# Homo sapiens SLC7A8 Large neutral amino acids transporter small subunit 2

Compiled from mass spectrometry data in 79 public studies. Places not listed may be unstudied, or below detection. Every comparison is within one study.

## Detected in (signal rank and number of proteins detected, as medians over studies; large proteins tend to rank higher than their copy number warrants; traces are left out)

  germinal vesicle oocytes	rank 620 of 6000 (1 study)
  2-cell embryo	rank 660 of 6100 (1 study)
  anterior lens capsule	rank 930 of 5500 (1 study)
  RMG-1 cells	rank 730 of 2500 (1 study)
  UPMM3 cells	rank 1000 of 3200 (1 study)
  iPSC-derived retinal pigment epithelium	rank 1600 of 7600 (1 study)
  trophoblast stem cells	rank 1400 of 5200 (2 studies, 1200 to 1500)
  92-1 cells	rank 1100 of 2900 (1 study)
  pheochromocytoma cells	rank 1200 of 3600 (1 study)
  kidney cortex	rank 1500 of 4600 (2 studies, 1100 to 1900)
  retinal pigment epithelium	rank 1900 of 7100 (1 study)
  stem cell-derived islets	rank 1600 of 4700 (1 study)
  UPMM2 cells	rank 1500 of 3000 (1 study)
  SCC-25 cells	rank 1500 of 3300 (1 study)
  placenta barrier model	rank 2300 of 7000 (1 study)
  pancreatic β-like cell spheroids	rank 1400 of 2400 (1 study)
  cerebral cortex	rank 2000 of 5200 (2 studies, 1700 to 2400)
  frontal cortex	rank 1800 of 4100 (1 study)
  jejunal enterocytes	rank 2400 of 6200 (1 study)
  trophectoderm-like cells	rank 3000 of 8600 (1 study)
  temporal cortex	rank 2400 of 5300 (1 study)
  kidney	rank 2100 of 3800 (4 studies, 1200 to 2500)
  microglia	rank 2900 of 7200 (1 study)
  kidney tubulointerstitium	rank 2800 of 6800 (1 study)
  skin	rank 1900 of 2800 (1 study)
  induced pluripotent stem cells	rank 3200 of 7800 (9 studies, middle half 3000 to 3900)
  hippocampal graft (Homo sapiens with Mus musculus)	rank 3300 of 7600 (1 study)
  THP-1 macrophages	rank 2800 of 5600 (1 study)
  jejunal mucosa	rank 3100 of 6400 (1 study)
  TT cells	rank 3600 of 8100 (1 study)
  pancreatic islets	rank 3400 of 6900 (1 study)
  pancreatic neuroendocrine neoplasm	rank 3400 of 7000 (1 study)
  brainstem	rank 2800 of 4000 (1 study)
  embryonic stem cells	rank 4000 of 8000 (2 studies, 3100 to 4900)
  pancreatic tumor	rank 4000 of 7600 (1 study)
  CA1 region of hippocampus	rank 3400 of 5300 (1 study)
  hippocampus	rank 3200 of 4700 (2 studies, 2700 to 3700)
  iPSC-derived macrophages	rank 4500 of 9100 (1 study)
  cerebral organoids	rank 3500 of 5400 (1 study)
  MEL202 R625G-DEG cells	rank 4300 of 7900 (1 study)
  entorhinal cortex	rank 3400 of 4800 (1 study)
  monocyte-derived macrophages	rank 3700 of 5800 (2 studies, 3700 to 3800)
  prefrontal cortex	rank 5000 of 8500 (1 study)
  SK-MEL-28 cells	rank 5700 of 11000 (1 study)
  synovial membrane	rank 4700 of 7000 (1 study)
  SW480 cells	rank 5300 of 8800 (2 studies, 4700 to 5900)
  LS1034 cells	rank 5000 of 7900 (1 study)
  Huh7 cells	rank 5800 of 9500 (2 studies, 4500 to 7200)
  head and neck squamous cell carcinoma tumor	rank 5800 of 9200 (1 study)
  embryoid bodies	rank 6100 of 9500 (1 study)
  iPSC-derived cardiomyocytes	rank 6600 of 11000 (1 study)
  foreskin fibroblasts	rank 6200 of 9000 (1 study)

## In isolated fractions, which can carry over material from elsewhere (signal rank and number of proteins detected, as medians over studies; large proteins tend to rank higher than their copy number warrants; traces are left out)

  ARPE-19 cells, early endosomes	rank 190 of 2600 (1 study)
  ARPE-19 cells, extracellular vesicles	rank 200 of 1700 (1 study)
  HF-TERT fibroblasts, cell surface (Homo sapiens with human cytomegalovirus)	rank 260 of 1700 (1 study)
  brain white matter, myelin	rank 440 of 4600 (1 study)
  metastatic melanoma tissue, extracellular vesicles	rank 580 of 6000 (1 study)
  ARPE-19 cells, late endosomes	rank 440 of 2400 (1 study)
  hippocampus, lysis buffer extract	rank 1200 of 4300 (1 study)

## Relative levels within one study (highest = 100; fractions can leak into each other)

  upper aerodigestive tract cancer cell lines 100, esophagus cancer cell lines 54, breast cancer cell lines 39, skin cancer cell lines 39, down to endometrium cancer cell lines 25
  HCC1419 cells 100, T47D cells 16, HCC1143 cells 10, BT-20 cells 9, down to MCF7 cells 5
  MDA-MB-453 cells 100, HCC1937 cells 11, MDA-MB-231 cells 11, BT-549 cells 10, down to HCC2157 cells 7
  induced pluripotent stem cells 100, HT-29 cells 7, RKO cells 2
  embryoid bodies 100, embryonic stem cells 46, foreskin fibroblasts 29
  SH-4 cells 100, SK-MEL-1 cells 31, G-361 cells 2, SK-MEL-3 cells 1, down to RPMI-7951 cells 1
  COG-LL-332h cells 100, MHH-CALL-4 cells 15, RPMI-8402 cells 14, MHH-CALL-2 cells 9, down to HPB-ALL cells 5
  TT cells 100, COR-L24 cells 3

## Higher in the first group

  brain microvessels isolated from post-mortem human cortex | development group (neonates and infants) vs children and adults | 3.5x (n=10)
  embryoid bodies differentiated from human HS980 embryonic stem cells vs human HS980 embryonic stem cells | embryoid body differentiation vs undifferentiated stem cells | 2.2x (n=3)
  human induced pluripotent stem cells differentiated into keratinocytes in culture | passage 0 vs day 17 of differentiation | 2.5x (n=5)
  primary human monocyte-derived macrophages differentiated in vitro from blood CD14+ monocytes | M2c (M-CSF, then IL-10) vs M1 (GM-CSF, then LPS and IFN-γ) | quantified only in M2c (n=4)
  in vitro differentiated human SGBS adipocytes | rosiglitazone vs DMSO (8 days) | 2.7x (n=3)
  PMA-differentiated human THP-1 macrophages vs human THP-1 cells | PMA-differentiated M0 macrophages vs undifferentiated THP-1 monocytes | quantified only in M0 (n=3)

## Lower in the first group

  10-week cortical organoids differentiated from human induced pluripotent stem cells vs human induced pluripotent stem cells (UCLiOO017-A-1 line) | cortical organoids (IDMA medium) vs undifferentiated iPSCs | quantified only in iPSC (n=3)
  embryoid bodies differentiated from human hi12 iPSCs vs human hi12 induced pluripotent stem cells | embryoid bodies vs iPSCs | 2.5x (n=3)
  hepatic progenitor cells (day 9 of differentiation) derived from human embryonic stem cells | HNF4A SUMO consensus motif mutant (K365R, D367A) vs wild type, at day 9 | quantified only in Day 9 WT (n=4)
  induced hepatocytes differentiated from human iPSCs in culture vs human induced pluripotent stem cells | induced hepatocytes vs iPSCs, both control | 1.8x (n=5)
  human hiPSC-derived Ngn2-induced neurons vs human hiPSCs | Ngn2-induced neurons (18 days) vs hiPSCs | 59x (n=2)
  human iPSC-derived cells carrying doxycycline-inducible NGN2, cultured feeder-free | day 7 of neuronal induction vs undifferentiated iPSCs | 24x (n=3)
  human iPSC-derived cells carrying doxycycline-inducible NGN2, cultured feeder-free | day 14 of neuronal induction vs undifferentiated iPSCs | 16x (n=3)
  human iPSC-derived endothelial cells vs human induced pluripotent stem cells | iPSC-derived endothelial cells (day 21) vs undifferentiated iPSCs | quantified only in iPSC (n=3)
  human induced pluripotent stem cells differentiated into keratinocytes in culture | day 17 of differentiation vs day 0 | 3.6x (n=5)
  human iPSC-derived macrophages (KOLF2 line) differentiated in culture | LPS (24 h) vs unstimulated | 3.6x (n=3)
  adjacent non-tumour kidney tissue from patients with chromophobe renal cell carcinoma | chromophobe renal cell carcinoma tumour vs adjacent healthy kidney tissue | quantified only in healthy kidney (n=10)
  in vitro polarized macrophages derived from blood monocytes of healthy donors | M1 polarization (LPS + IFN-gamma) vs M2 polarization (IL-4 + IL-13) | quantified only in M2 macrophages (n=3)
  human SW1222 colorectal cancer cells | hypoxia vs normoxia, both at pH 6.4 | 3.3x (n=3)
  human SW1222 colorectal cancer cells | acidic pH 6.4 vs pH 7.4, both in hypoxia | 10x (n=3)
  post-mortem middle temporal lobe grey matter from human donors | early-onset Alzheimer's disease vs age-matched cognitively unimpaired younger controls | 1.6x (n=11)
  PMA-differentiated human THP-1 macrophages | M2-like polarization (IL-4 + IL-13) vs M0 macrophages | 2.5x (n=3)
  human naive pluripotent stem cells differentiated in 2D culture toward trophectoderm | 2% DMSO vs N2B27 medium without DMSO | 5.5x
  trophoblast organoids derived from human trophoblast stem cells | BAP1 overexpression vs control | 1.8x (n=3)

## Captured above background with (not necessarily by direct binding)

  anti-FLAG pull-downs from human HaCaT keratinocytes expressing FLAG-tagged dengue virus envelope protein | wild-type envelope pull-down vs control pull-down | quantified only in HaCaT WT E (n=3)

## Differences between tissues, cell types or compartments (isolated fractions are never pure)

  extracellular vesicles isolated by density gradient from postmortem brain tissue of individuals with Alzheimer's disease | density fraction 8 vs fraction 1 | 2x lower (n=5)
  Homo sapiens | foreskin fibroblasts vs HS980 embryonic stem cells | 1.5x lower (n=3)
  Homo sapiens | HT-29 cells vs iPSCs | 12x lower (n=3)
  Homo sapiens | HUVECs vs iPSCs | quantified only in iPSC (n=3)
  Homo sapiens | hiPS cells vs HEK293 cells, both carrying inducible KRAB-dCas9 | 15x higher (n=3)
  Homo sapiens | islets vs exocrine tissue, non-pregnant | quantified only in islet control (n=6)
  Homo sapiens | RKO cells vs iPSCs | 46x lower (n=3)
  Homo sapiens | SCC-25 cells vs HSC-6 cells | quantified only in SCC-25 (n=3)